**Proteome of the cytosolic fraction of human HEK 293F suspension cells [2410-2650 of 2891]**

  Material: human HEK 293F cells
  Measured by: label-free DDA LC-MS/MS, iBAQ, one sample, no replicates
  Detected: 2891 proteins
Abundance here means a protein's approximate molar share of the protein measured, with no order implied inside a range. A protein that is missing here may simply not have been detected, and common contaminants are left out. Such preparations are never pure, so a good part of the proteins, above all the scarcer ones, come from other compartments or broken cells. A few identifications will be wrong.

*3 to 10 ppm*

| Gene name | Description | Annotated in |
| --- | --- | --- |
| ABCB10 | ATP-binding cassette sub-family B member 10, mitochondrial | mitochondrion |
| ABCB7 | Iron-sulfur clusters transporter ABCB7, mitochondrial | mitochondrion |
| ACAP2 | Arf-GAP with coiled-coil, ANK repeat and PH domain-containing protein 2 | cell membrane and endosome membrane |
| ACIN1 | Apoptotic chromatin condensation inducer in the nucleus | nucleus and nucleoplasm |
| ACOT8 | Acyl-coenzyme A thioesterase 8 | peroxisome |
| ACOX3 | Peroxisomal acyl-coenzyme A oxidase 3 | peroxisome |
| ACSL1 | Long-chain-fatty-acid--CoA ligase 1 | mitochondrion and peroxisome |
| ACVR2B | Activin receptor type-2B | cell membrane |
| ACY1 | Aminoacylase-1 | cytoplasm |
| ADA | Adenosine deaminase | cell membrane and cell junction |
| ADD3 | Gamma-adducin | cytoplasm and cytoskeleton |
| AFG2A | ATPase family gene 2 protein homolog A | cytoplasm and mitochondrion |
| AGA | N(4)-(beta-N-acetylglucosaminyl)-L-asparaginase | lysosome |
| AGAP3 | Arf-GAP with GTPase, ANK repeat and PH domain-containing protein 3 | cytoplasm |
| AGO1 | Protein argonaute-1 | cytoplasm and p-body |
| AKAP8 | A-kinase anchor protein 8 | nucleus and nucleolus |
| AKT1 | RAC-alpha serine/threonine-protein kinase | cytoplasm and nucleus |
| AKT3 | RAC-gamma serine/threonine-protein kinase | nucleus and cytoplasm |
| ALDH1B1 | Aldehyde dehydrogenase X, mitochondrial | mitochondrion |
| ALDH6A1 | Methylmalonate-semialdehyde/malonate-semialdehyde dehydrogenase [acylating], mitochondrial | mitochondrion |
| ANAPC7 | Anaphase-promoting complex subunit 7 | cytoplasm and cytoskeleton |
| ANKRD28 | Serine/threonine-protein phosphatase 6 regulatory ankyrin repeat subunit A | nucleus and nucleoplasm |
| ARAF | Serine/threonine-protein kinase A-Raf |  |
| ARHGAP17 | Rho GTPase-activating protein 17 | membrane and cytoplasm |
| ATL3 | Atlastin-3 | endoplasmic reticulum |
| ATP2B4 | Plasma membrane calcium-transporting ATPase 4 | cell membrane and cell projection |
| ATP2C1 | Calcium-transporting ATPase type 2C member 1 | Golgi |
| ATP6V0A1 | V-type proton ATPase 116 kDa subunit a 1 | cytoplasmic vesicle and clathrin-coated vesicle membrane |
| ATXN2 | Ataxin-2 | cytoplasm |
| AVL9 | Late secretory pathway protein AVL9 homolog | recycling endosome and membrane |
| B4GAT1 | Beta-1,4-glucuronyltransferase 1 | Golgi |
| BAIAP2L1 | BAR/IMD domain-containing adapter protein 2-like 1 | cytoplasm and cytoskeleton |
| BCKDK | Branched-chain alpha-ketoacid dehydrogenase kinase | mitochondrion |
| BIRC6 | Dual E2 ubiquitin-conjugating enzyme/E3 ubiquitin-protein ligase BIRC6 | Golgi and endosome |
| BORCS6 | BLOC-1-related complex subunit 6 | lysosome |
| BSDC1 | BSD domain-containing protein 1 |  |
| C1GALT1 | Glycoprotein-N-acetylgalactosamine 3-beta-galactosyltransferase 1 | membrane |
| C2CD5 | C2 domain-containing protein 5 | cytoplasmic vesicle membrane and cytoplasm |
| CAMK2G | Calcium/calmodulin-dependent protein kinase type II subunit gamma | sarcoplasmic reticulum membrane |
| CASK | Peripheral plasma membrane protein CASK | nucleus and cytoplasm |
| CBL | E3 ubiquitin-protein ligase CBL | cytoplasm and cell membrane |
| CC2D1B | Coiled-coil and C2 domain-containing protein 1B | nucleus |
| CCAR1 | Cell division cycle and apoptosis regulator protein 1 | cytoplasm and perinuclear region |
| CCDC18/KIF5C | Coiled-coil domain-containing protein 18 | cytoplasm and cytoskeleton |
| CCZ1B/CCZ1 | Vacuolar fusion protein CCZ1 homolog B | lysosome |
| CDC20 | Cell division cycle protein 20 homolog | cytoplasm and cytoskeleton |
| CDK16/CDK17 | Cyclin-dependent kinase 16 | cytoplasm and cytoplasmic vesicle |
| CDKN2AIP | CDKN2A-interacting protein | nucleus and nucleoplasm |
| CLASP1 | CLIP-associating protein 1 | cytoplasm and cytoskeleton |
| CNOT10 | CCR4-NOT transcription complex subunit 10 | cytoplasm and nucleus |
| CNOT11 | CCR4-NOT transcription complex subunit 11 | cytoplasm and nucleus |
| CNTN1 | Contactin-1 | cell membrane |
| COG5 | Conserved oligomeric Golgi complex subunit 5 | cytoplasm and cytosol |
| COL18A1 | Collagen alpha-1(XVIII) chain | secreted and extracellular space |
| CSTF3 | Cleavage stimulation factor subunit 3 | nucleus |
| CTNNBL1 | Beta-catenin-like protein 1 | nucleus and cytoplasm |
| CTNND1 | Catenin delta-1 | cell junction and adherens junction |
| CXADR | Coxsackievirus and adenovirus receptor | cell membrane and basolateral cell membrane |
| CYP51A1 | Lanosterol 14-alpha demethylase | endoplasmic reticulum and microsome membrane |
| DDX18 | ATP-dependent RNA helicase DDX18 | nucleus and nucleolus |
| DDX24 | ATP-dependent RNA helicase DDX24 | cytoplasm and nucleus |
| DDX42 | ATP-dependent RNA helicase DDX42 | cytoplasm and nucleus |
| DDX55 | ATP-dependent RNA helicase DDX55 | nucleus and nucleoplasm |
| DHX38 | Pre-mRNA-splicing factor ATP-dependent RNA helicase PRP16 | nucleus |
| DHX57 | Putative ATP-dependent RNA helicase DHX57 |  |
| DPP9 | Dipeptidyl peptidase 9 | cytoplasm and cytosol |
| DTNA/DTNB | Dystrobrevin alpha | cytoplasm and synapse |
| EDRF1 | Erythroid differentiation-related factor 1 | nucleus |
| ELMO2 | Engulfment and cell motility protein 2 | cytoplasm and cytosol |
| ELOA | Elongin-A | nucleus |
| ENPP1 | Ectonucleotide pyrophosphatase/phosphodiesterase family member 1 | cell membrane and basolateral cell membrane |
| ENPP4 | Bis(5'-adenosyl)-triphosphatase ENPP4 | cell membrane |
| EPB41 | Protein 4.1 | cytoplasm and cytoskeleton |
| EPHA2 | Ephrin type-A receptor 2 | cell membrane and cell projection |
| ERCC2 | General transcription and DNA repair factor IIH helicase subunit XPD | nucleus and cytoplasm |
| ESYT2 | Extended synaptotagmin-2 | cell membrane and endoplasmic reticulum |
| EXOC7 | Exocyst complex component 7 | cytoplasm and cytosol |
| EXOC8 | Exocyst complex component 8 | cytoplasm and perinuclear region |
| FADS2 | Acyl-CoA 6-desaturase | endoplasmic reticulum |
| FAM91A1 | Protein FAM91A1 | Golgi and cytoplasmic vesicle |
| FBXO30 | F-box only protein 30 |  |
| FNBP1 | Formin-binding protein 1 | cytoplasm and cytoskeleton |
| GGCX | Vitamin K-dependent gamma-carboxylase | endoplasmic reticulum |
| GLG1 | Golgi apparatus protein 1 | Golgi and cytoplasm |
| GNAS | Guanine nucleotide-binding protein G(s) subunit alpha isoforms XLas | cell membrane and apical cell membrane |
| GNL3L | Guanine nucleotide-binding protein-like 3-like protein | nucleus and nucleolus |
| GNS | N-acetylglucosamine-6-sulfatase | lysosome |
| GOLGA5 | Golgin subfamily A member 5 | Golgi |
| GPATCH4 | G patch domain-containing protein 4 |  |
| GPD2 | Glycerol-3-phosphate dehydrogenase, mitochondrial | mitochondrion |
| GPKOW | G-patch domain and KOW motifs-containing protein | nucleus |
| GTF2E1 | General transcription factor IIE subunit 1 | nucleus |
| GTF3C3 | General transcription factor 3C polypeptide 3 | nucleus |
| GTF3C4 | General transcription factor 3C polypeptide 4 | nucleus |
| HAUS6 | HAUS augmin-like complex subunit 6 | cytoplasm and cytoskeleton |
| HDAC6 | Protein deacetylase HDAC6 | cytoplasm and cytoskeleton |
| HDHD5 | Haloacid dehalogenase-like hydrolase domain-containing 5 |  |
| HEATR6 | HEAT repeat-containing protein 6 |  |
| HERC4 | Probable E3 ubiquitin-protein ligase HERC4 | cytoplasm and cytosol |
| HIBCH | 3-hydroxyisobutyryl-CoA hydrolase, mitochondrial | mitochondrion |
| HK2 | Hexokinase-2 | mitochondrion and cytoplasm |
| HLCS | Biotin--protein ligase | cytoplasm and mitochondrion |
| HPCAL1/HPCA | Hippocalcin-like protein 1 | membrane |
| HTRA2 | Serine protease HTRA2, mitochondrial | mitochondrion and endoplasmic reticulum |
| IK | Protein Red | nucleus and nucleoplasm |
| ILVBL | 2-hydroxyacyl-CoA lyase 2 | endoplasmic reticulum |
| INTS3 | Integrator complex subunit 3 | nucleus and cytoplasm |
| IRF2BP1 | Interferon regulatory factor 2-binding protein 1 | nucleus |
| KDM3B | Lysine-specific demethylase 3B | nucleus |
| KIF15 | Kinesin-like protein KIF15 | cytoplasm and cytoskeleton |
| KIF21A | Kinesin-like protein KIF21A | cytoplasm and cytoskeleton |
| KIF2C | Kinesin-like protein KIF2C | cytoplasm and cytoskeleton |
| KIN | DNA/RNA-binding protein KIN17 | nucleus and cytoplasm |
| LAS1L | Ribosomal biogenesis protein LAS1L | nucleus and nucleolus |
| LCLAT1 | Lysocardiolipin acyltransferase 1 | endoplasmic reticulum |
| LGALS3BP | Galectin-3-binding protein | secreted and extracellular space |
| LIMA1 | LIM domain and actin-binding protein 1 | cytoplasm and cell junction |
| LPCAT1 | Lysophosphatidylcholine acyltransferase 1 | endoplasmic reticulum and Golgi |
| LRATD2 | Protein LRATD2 |  |
| LSR | Lipolysis-stimulated lipoprotein receptor | cell membrane and cell junction |
| LSS | Lanosterol synthase | endoplasmic reticulum |
| LTN1 | E3 ubiquitin-protein ligase listerin | cytoplasm and cytosol |
| MANBA | Beta-mannosidase | lysosome |
| MAPT | Microtubule-associated protein tau | cytoplasm and cytosol |
| MARK2 | Serine/threonine-protein kinase MARK2 | cell membrane and cytoplasm |
| MCCC2 | Methylcrotonoyl-CoA carboxylase beta chain, mitochondrial | mitochondrion |
| MEPCE | 7SK snRNA methylphosphate capping enzyme | nucleus |
| MFN2 | Mitofusin-2 | mitochondrion |
| MICALL1 | MICAL-like protein 1 | recycling endosome membrane and late endosome membrane |
| MINDY4 | Probable ubiquitin carboxyl-terminal hydrolase MINDY-4 |  |
| MLH1 | DNA mismatch repair protein Mlh1 | nucleus and chromosome |
| MRPL37 | Large ribosomal subunit protein mL37 | mitochondrion |
| MRRF | Ribosome-recycling factor, mitochondrial | mitochondrion |
| MSH3 | DNA mismatch repair protein Msh3 |  |
| MYO1B | Unconventional myosin-Ib |  |
| MYO1E | Unconventional myosin-Ie | cytoplasm and cytoskeleton |
| NAA35 | N-alpha-acetyltransferase 35, NatC auxiliary subunit | cytoplasm |
| NCAPH2 | Condensin-2 complex subunit H2 | nucleus and chromosome |
| NCKAP5 | Nck-associated protein 5 |  |
| NF1 | Neurofibromin | nucleus and nucleolus |
| NIBAN1 | Protein Niban 1 | cytoplasm and membrane |
| NISCH | Nischarin | cell membrane and cytoplasm |
| NOL11 | Nucleolar protein 11 | nucleus and nucleolus |
| NOP56 | Nucleolar protein 56 | nucleus and nucleolus |
| NUCB2 | Nucleobindin-2 | Golgi and membrane |
| NUDCD1 | NudC domain-containing protein 1 | cytoplasm and nucleus |
| NUP214 | Nuclear pore complex protein Nup214 | nucleus and nuclear pore complex |
| NUP85 | Nuclear pore complex protein Nup85 | nucleus and nuclear pore complex |
| NUP88 | Nuclear pore complex protein Nup88 | nucleus and nuclear pore complex |
| ORC2 | Origin recognition complex subunit 2 | nucleus |
| OXCT1 | Succinyl-CoA:3-ketoacid coenzyme A transferase 1, mitochondrial | mitochondrion |
| PALLD | Palladin | cytoplasm and cytoskeleton |
| PALS1 | Protein PALS1 | Golgi and cell membrane |
| PARVA | Alpha-parvin | cell junction and focal adhesion |
| PHKA1 | Phosphorylase b kinase regulatory subunit alpha, skeletal muscle isoform | cell membrane |
| PIK3R4 | Phosphoinositide 3-kinase regulatory subunit 4 | late endosome and cytoplasmic vesicle |
| PJA2 | E3 ubiquitin-protein ligase Praja-2 | cytoplasm and cell membrane |
| PNPLA6 | Patatin-like phospholipase domain-containing protein 6 | endoplasmic reticulum |
| POGLUT1 | Protein O-glucosyltransferase 1 | endoplasmic reticulum |
| POGLUT3 | Protein O-glucosyltransferase 3 | endoplasmic reticulum |
| POLDIP2 | Polymerase delta-interacting protein 2 | mitochondrion and nucleus |
| POP1 | Ribonucleases P/MRP protein subunit POP1 | nucleus and nucleolus |
| PPP6R1 | Serine/threonine-protein phosphatase 6 regulatory subunit 1 | cytoplasm |
| PRCP | Lysosomal Pro-X carboxypeptidase | lysosome |
| PRKG1 | cGMP-dependent protein kinase 1 | cytoplasm |
| PRPF3 | U4/U6 small nuclear ribonucleoprotein Prp3 | nucleus |
| PRPF6 | Pre-mRNA-processing factor 6 | nucleus and nucleoplasm |
| PTBP2 | Polypyrimidine tract-binding protein 2 | nucleus |
| PTCD3 | Small ribosomal subunit protein mS39 | mitochondrion |
| PTPN1 | Tyrosine-protein phosphatase non-receptor type 1 | endoplasmic reticulum |
| PTPN6 | Tyrosine-protein phosphatase non-receptor type 6 | cytoplasm and nucleus |
| QSOX2 | Sulfhydryl oxidase 2 | membrane and secreted |
| RAB31 | Ras-related protein Rab-31 | Golgi and early endosome |
| RABEP1 | Rab GTPase-binding effector protein 1 | cytoplasm and early endosome |
| RABGAP1L | Rab GTPase-activating protein 1-like | cytoplasmic vesicle and early endosome |
| RADX | RPA-related protein RADX | chromosome |
| RAI14 | Ankycorbin | cytoplasm and cytoskeleton |
| RALBP1 | RalA-binding protein 1 | cell membrane and cytoplasm |
| RANBP10 | Ran-binding protein 10 | cytoplasm and cytosol |
| RARS2 | Probable arginine--tRNA ligase, mitochondrial | mitochondrion |
| RBM25 | RNA-binding protein 25 | nucleus and cytoplasm |
| RBM28 | RNA-binding protein 28 | nucleus and nucleolus |
| RELCH | RAB11-binding protein RELCH | recycling endosome and Golgi |
| REPS1 | RalBP1-associated Eps domain-containing protein 1 | membrane and clathrin-coated pit |
| RETREG3 | Reticulophagy regulator 3 | endoplasmic reticulum |
| RNGTT | mRNA-capping enzyme | nucleus |
| RPAP2 | Putative RNA polymerase II subunit B1 CTD phosphatase RPAP2 | cytoplasm and nucleus |
| RPTOR | Regulatory-associated protein of mTOR | lysosome and cytoplasm |
| RRM2B | Ribonucleoside-diphosphate reductase subunit M2 B | cytoplasm and nucleus |
| RTRAF | RNA transcription, translation and transport factor protein | nucleus and cytoplasm |
| RUFY3 | Protein RUFY3 | cytoplasm and endomembrane system |
| SCAPER | S phase cyclin A-associated protein in the endoplasmic reticulum | endoplasmic reticulum and nucleus |
| SCFD1 | Sec1 family domain-containing protein 1 | cytoplasm and endoplasmic reticulum |
| SETDB1 | Histone-lysine N-methyltransferase SETDB1 | nucleus and cytoplasm |
| SIRT1 | NAD-dependent protein deacetylase sirtuin-1 | nucleus and pml body |
| SMARCA4 | SWI/SNF-related matrix-associated actin-dependent regulator of chromatin subfamily A member 4 | nucleus |
| SNTB1 | Beta-1-syntrophin | cell membrane and sarcolemma |
| SNW1 | SNW domain-containing protein 1 | nucleus |
| SPDL1 | Protein Spindly | cytoplasm and cytoskeleton |
| SRRM1 | Serine/arginine repetitive matrix protein 1 | nucleus |
| SRRM2 | Serine/arginine repetitive matrix protein 2 | nucleus |
| STARD7 | StAR-related lipid transfer protein 7, mitochondrial | mitochondrion |
| STAU2 | Double-stranded RNA-binding protein Staufen homolog 2 | cytoplasm and nucleus |
| STRIP1 | Striatin-interacting protein 1 | cytoplasm |
| STRN | Striatin | cytoplasm and membrane |
| STXBP1 | Syntaxin-binding protein 1 | cytoplasm and cytosol |
| STXBP2 | Syntaxin-binding protein 2 |  |
| SUN1 | SUN domain-containing protein 1 | nucleus |
| SUPV3L1 | ATP-dependent RNA helicase SUPV3L1, mitochondrial | nucleus and mitochondrion |
| SWAP70 | Switch-associated protein 70 | cytoplasm and cell membrane |
| TBC1D5 | TBC1 domain family member 5 | endosome membrane and cytoplasmic vesicle |
| TBK1 | Serine/threonine-protein kinase TBK1 | cytoplasm |
| TFB1M | Dimethyladenosine transferase 1, mitochondrial | mitochondrion |
| THOC5 | THO complex subunit 5 | nucleus and cytoplasm |
| THRAP3 | Thyroid hormone receptor-associated protein 3 | nucleus and nucleoplasm |
| TIMELESS | Protein timeless homolog | nucleus and chromosome |
| TMEM30A | Cell cycle control protein 50A | membrane and cell membrane |
| TMPO | Lamina-associated polypeptide 2, isoform alpha | nucleus and chromosome |
| TMX3 | Protein disulfide-isomerase TMX3 | endoplasmic reticulum |
| TNIK | TRAF2 and NCK-interacting protein kinase | nucleus and cytoplasm |
| TRAPPC8 | Trafficking protein particle complex subunit 8 | Golgi |
| TRIM4 | E3 ubiquitin-protein ligase TRIM4 | cytoplasm |
| TRIP12 | E3 ubiquitin-protein ligase TRIP12 | nucleus and nucleoplasm |
| TRIP4 | Activating signal cointegrator 1 | nucleus and cytoplasm |
| TRMT2A | tRNA (uracil-5-)-methyltransferase homolog A | cytoplasm and cytosol |
| U2SURP | U2 snRNP-associated SURP motif-containing protein | nucleus |
| UGGT1 | UDP-glucose:glycoprotein glucosyltransferase 1 | endoplasmic reticulum |
| UNK | RING finger protein unkempt homolog | cytoplasm |
| USP16 | Ubiquitin carboxyl-terminal hydrolase 16 | nucleus and cytoplasm |
| USP19 | Ubiquitin carboxyl-terminal hydrolase 19 | endoplasmic reticulum |
| VPS11 | Vacuolar protein sorting-associated protein 11 homolog | endosome and late endosome membrane |
| VPS33B | Vacuolar protein sorting-associated protein 33B | late endosome membrane and lysosome |
| WASHC2A | WASH complex subunit 2A | early endosome membrane and cell membrane |
| WDR11 | WD repeat-containing protein 11 | cytoplasm and cytoskeleton |
| WDR36 | WD repeat-containing protein 36 | nucleus and nucleolus |
| WDR44 | WD repeat-containing protein 44 | cytoplasm and cytosol |
| WDR48 | WD repeat-containing protein 48 | nucleus and cytoplasm |
| YME1L1 | ATP-dependent zinc metalloprotease YME1L1 | mitochondrion |
| YOD1 | Ubiquitin thioesterase OTU1 | cytoplasm |
| ZNHIT6 | Box C/D snoRNA protein 1 |  |
| ZYG11B | Protein zyg-11 homolog B | cytoplasm |